# Protein content of human MDA-MB-231 triple-negative breast cancer cells [1-340 of 3404]

MDA-MB-231 is a widely used human triple-negative breast adenocarcinoma line, originally derived from a pleural effusion, with invasive, mesenchymal-like behaviour. Whole-cell pellets were lysed in SDS, trypsin-digested and analysed by data-independent acquisition mass spectrometry.

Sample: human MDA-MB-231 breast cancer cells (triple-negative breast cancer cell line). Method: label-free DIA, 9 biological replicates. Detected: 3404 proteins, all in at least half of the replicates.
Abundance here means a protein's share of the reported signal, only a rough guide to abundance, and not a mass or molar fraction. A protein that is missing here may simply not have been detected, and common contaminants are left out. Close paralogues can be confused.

Rank	Gene	Protein id	Amount (ppm)
1	S100A6	P06703	34000
2	ACTB/ACTG1	P60709	29000
3	H2BC21	Q16778	25000
4	H2AX	P16104	25000
5	H4C1	P62805	16000
6	H3-3A	P84243	14000
7	RPS27A	P62979	11000
8	VIM	P08670	9200
9	GAPDH	P04406	8800
10	EEF1A1	P68104	8600
11	CSE1L	P55060	8500
12	POTEF	A5A3E0	7900
13	ENO1	P06733	7900
14	PKM	P14618	7800
15	LDHA	P00338	7700
16	KRT18	P05783	7500
17	YWHAE	P62258	6300
18	TUBA4A	P68366	5800
19	HSP90AA1	P07900	5600
20	TXN	P10599	5500
21	TUBB6	Q9BUF5	5300
22	TUBA1A	Q71U36	5200
23	ANXA2	P07355	5100
24	PFN1	P07737	5100
25	TUBB3	Q13509	5000
26	TUBB	P07437	4900
27	H1-4	P10412	4800
28	PPIA	P62937	4300
29	RPL4	P36578	4200
30	TMSB4X	P62328	4200
31	HSPA5	P11021	3900
32	ANXA5	P08758	3800
33	CALM1/CALM2/CALM3	P0DP23	3600
34	CFL1	P23528	3600
35	PARK7	Q99497	3500
36	AHNAK	Q09666	3500
37	CTSD	P07339	3500
38	PRDX1	Q06830	3400
39	HSP90AB1	P08238	3300
40	NCL	P19338	3200
41	YWHAZ	P63104	3100
42	HSPA8	P11142	3100
43	LGALS1	P09382	3100
44	NPM1	P06748	3000
45	TUBB4B	P68371	2900
46	PLP2	Q04941	2800
47	DEK	P35659	2800
48	KRT8	P05787	2700
49	HNRNPA2B1	P22626	2500
50	PGK1	P00558	2500
51	H2BC12L	P57053	2500
52	S100A4	P26447	2500
53	TPI1	P60174	2400
54	ALDOA	P04075	2300
55	S100A11	P31949	2300
56	MT2A	P02795	2200
57	NME2	P22392	2200
58	H1-5	P16401	2200
59	SLC25A5	P05141	2100
60	SH3BGRL3	Q9H299	2100
61	CLIC1	O00299	2000
62	MYL6	P60660	2000
63	ANXA1	P04083	1900
64	HSP90B1	P14625	1900
65	PRDX4	Q13162	1900
66	ATP5F1A	P25705	1900
67	H2AC4/H2AC25	P04908	1900
68	EIF5A	P63241	1800
69	DCTN2	Q13561	1800
70	ACTN4	O43707	1800
71	MIF	P14174	1800
72	HMGA1	P17096	1700
73	LMNA	P02545	1700
74	TPM3	P06753	1700
75	HSD17B4	P51659	1600
76	FLNA	P21333	1600
77	STMN1	P16949	1500
78	G3BP1	Q13283	1500
79	EEF2	P13639	1500
80	GSTP1	P09211	1500
81	FKBP1A	P62942	1500
82	RPS25	P62851	1400
83	RAN	P62826	1400
84	RACK1	P63244	1400
85	HSPE1	P61604	1400
86	TAGLN2	P37802	1400
87	MSN	P26038	1400
88	S100A10	P60903	1400
89	CALR	P27797	1300
90	FLNB	O75369	1300
91	HSPD1	P10809	1300
92	MYH9	P35579	1300
93	RPL13A	P40429	1300
94	PRDX2	P32119	1300
95	TGM2	P21980	1300
96	HNRNPC	P07910	1300
97	MYL9	P24844	1300
98	LASP1	Q14847	1300
99	HNRNPD	Q14103	1200
100	MYO1C	O00159	1200
101	SCP2	P22307	1200
102	HNRNPA1	P09651	1200
103	RPS4X	P62701	1200
104	EZR	P15311	1200
105	RPLP2	P05387	1200
106	LDHB	P07195	1200
107	RANBP1	P43487	1200
108	SOD1	P00441	1200
109	YWHAG	P61981	1200
110	MAPRE1	Q15691	1200
111	RPL10A	P62906	1200
112	YWHAB	P31946	1200
113	AHSA1	O95433	1100
114	TKT	P29401	1100
115	PSMA4	P25789	1100
116	HNRNPU	Q00839	1100
117	VCL	P18206	1100
118	PGAM1	P18669	1100
119	DARS1	P14868	1100
120	KRT19	P08727	1100
121	RPS3A	P61247	1100
122	RPS20	P60866	1100
123	RPL8	P62917	1000
124	EEF1B2	P24534	1000
125	RPL18	Q07020	1000
126	RPL12	P30050	1000
127	EIF4A1	P60842	1000
128	RPL36	Q9Y3U8	1000
129	RPS18	P62269	1000
130	HINT1	P49773	1000
131	HSPB1	P04792	1000
132	RHOA	P61586	1000
133	HNRNPK	P61978	990
134	PLEC	Q15149	980
135	RPL29	P47914	970
136	RPL31	P62899	970
137	PCBP2	Q15366	960
138	EEF1D	P29692	960
139	RAE1	P78406	960
140	ARHGDIA	P52565	950
141	EEF1G	P26641	950
142	P4HB	P07237	950
143	RPL23	P62829	950
144	YWHAQ	P27348	950
145	SUMO2	P61956	940
146	RPSA	P08865	930
147	RPL27A	P46776	930
148	RPS3	P23396	920
149	PTGES3	Q15185	920
150	RPS6	P62753	920
151	FLNC	Q14315	920
152	CAST	P20810	910
153	RPS9	P46781	900
154	WDR1	O75083	890
155	RPL26	P61254	890
156	RPL10	P27635	880
157	RPL11	P62913	880
158	RPS13	P62277	880
159	PFKP	Q01813	880
160	PRDX6	P30041	880
161	RPS2	P15880	870
162	TPM4	P67936	870
163	CCT4	P50991	870
164	HLA-C	P10321	870
165	RPL13	P26373	860
166	NPLOC4	Q8TAT6	860
167	PTMA	P06454	860
168	RPS14	P62263	850
169	ITGA3	P26006	850
170	RPL35	P42766	850
171	RAB10	P61026	850
172	SLC25A3	Q00325	840
173	H2AC21	Q8IUE6	840
174	RPS8	P62241	830
175	RTN4	Q9NQC3	830
176	PPIB	P23284	820
177	HLA-A	P04439	820
178	RPL15	P61313	810
179	ILK	Q13418	800
180	CDC42	P60953	800
181	RPL7A	P62424	800
182	RPS7	P62081	800
183	SFPQ	P23246	800
184	RPL17	P18621	790
185	RBBP4	Q09028	790
186	RPL5	P46777	790
187	RPS27	P42677	790
188	RPL35A	P18077	790
189	RAB1B	Q9H0U4	790
190	RPS28	P62857	780
191	RPL14	P50914	780
192	STIP1	P31948	780
193	RPL19	P84098	780
194	RPS26	P62854	780
195	RAC1	P63000	780
196	ACAT1	P24752	770
197	MYL12B/MYL12A	O14950	770
198	RPL6	Q02878	770
199	HNRNPM	P52272	770
200	CANX	P27824	760
201	BCAP31	P51572	760
202	ARF3/ARF1	P61204	760
203	GDI2	P50395	760
204	RPS11	P62280	760
205	EIF4A3	P38919	750
206	YBX1	P67809	750
207	RPS16	P62249	750
208	CAP1	Q01518	750
209	H2AZ2	Q71UI9	740
210	PDCD6IP	Q8WUM4	740
211	RPL23A	P62750	730
212	CLTC	Q00610	730
213	BANF1	O75531	730
214	RPS19	P39019	720
215	RPS15	P62841	720
216	PRDX3	P30048	710
217	IMPA1	P29218	710
218	RPLP0	P05388	710
219	TALDO1	P37837	710
220	MVP	Q14764	710
221	PEBP1	P30086	710
222	SRC	P12931	710
223	RPL22	P35268	710
224	RPS15A	P62244	710
225	HNRNPAB	Q99729	700
226	SEPTIN11	Q9NVA2	700
227	PDIA3	P30101	700
228	TLN1	Q9Y490	700
229	PCNA	P12004	700
230	GSTO1	P78417	690
231	KRT7	P08729	690
232	ARF4	P18085	680
233	RPL3	P39023	680
234	ACTN1	P12814	680
235	RPL27	P61353	680
236	RPL34	P49207	670
237	RPL24	P83731	660
238	RPL7	P18124	660
239	GPI	P06744	660
240	ANXA6	P08133	650
241	CAV1	Q03135	650
242	RPS21	P63220	650
243	CAPNS1	P04632	650
244	CBR3	O75828	650
245	SEC24C	P53992	650
246	MKI67	P46013	640
247	MACROH2A1	O75367	640
248	EIF6	P56537	640
249	GAPVD1	Q14C86	640
250	SPCS3	P61009	640
251	TM9SF4	Q92544	630
252	NAP1L1	P55209	630
253	SNRPA1	P09661	630
254	FAU	P62861	630
255	RAB5A	P20339	630
256	VCP	P55072	630
257	PDHA1	P08559	630
258	PPP2R1A	P30153	620
259	PCBP1	Q15365	620
260	HUWE1	Q7Z6Z7	620
261	UBE2V1	Q13404	610
262	OLA1	Q9NTK5	610
263	RPL18A	Q02543	600
264	CCT2	P78371	600
265	MAP1B	P46821	600
266	MDH2	P40926	600
267	CSTB	P04080	600
268	SRP72	O76094	600
269	CNN3	Q15417	600
270	ACTR3	P61158	590
271	RPS12	P25398	590
272	SET	Q01105	590
273	VDAC1	P21796	590
274	HNRNPH1	P31943	590
275	CALU	O43852	580
276	AK4	P27144	580
277	SPTAN1	Q13813	580
278	EIF4G1	Q04637	580
279	DNM2	P50570	580
280	CD44	P16070	570
281	S100A2	P29034	570
282	COTL1	Q14019	570
283	KPNB1	Q14974	570
284	GNAI2	P04899	560
285	HSPA1A/HSPA1B	P0DMV8	560
286	RPL30	P62888	560
287	RPS5	P46782	560
288	SPINT2	O43291	560
289	ST13	P50502	560
290	RPL28	P46779	560
291	LRPPRC	P42704	550
292	LAMP2	P13473	550
293	CAPG	P40121	550
294	ACLY	P53396	550
295	IMPDH2	P12268	550
296	ITGB1	P05556	540
297	SPTBN1	Q01082	540
298	FASN	P49327	540
299	TARS1	P26639	540
300	HARS1	P12081	540
301	HSPA9	P38646	540
302	EPS8L2	Q9H6S3	530
303	MDH1	P40925	530
304	SRSF3	P84103	530
305	TBCA	O75347	530
306	ERP44	Q9BS26	530
307	LONP1	P36776	530
308	PRKCSH	P14314	520
309	PLS3	P13797	510
310	CD59	P13987	510
311	FUS	P35637	510
312	MYDGF	Q969H8	510
313	CLIC4	Q9Y696	510
314	EIF4H	Q15056	510
315	PSMA1	P25786	500
316	TNPO1	Q92973	500
317	TCP1	P17987	500
318	BZW1	Q7L1Q6	500
319	IDH1	O75874	490
320	CCT8	P50990	490
321	BSG	P35613	490
322	CBR1	P16152	490
323	PTBP1	P26599	490
324	IQGAP1	P46940	490
325	CLTA	P09496	490
326	GANAB	Q14697	490
327	UBA1	P22314	490
328	VPS29	Q9UBQ0	490
329	MARCKS	P29966	490
330	PABPC1	P11940	480
331	G6PD	P11413	480
332	RAB11B	Q15907	480
333	PDHB	P11177	480
334	HNRNPR	O43390	480
335	DDX39B	Q13838	480
336	HNRNPH3	P31942	480
337	HNRNPA3	P51991	470
338	VDAC2	P45880	470
339	PDLIM1	O00151	470
340	AKR1B1	P15121	470

S100A6 is the most abundant protein here, ahead of actin and the core histones. Vimentin and keratin 18 both rank high, reflecting the mixed mesenchymal and residual epithelial features of this line. The nine replicates per line are three independent pellets, each analysed three times.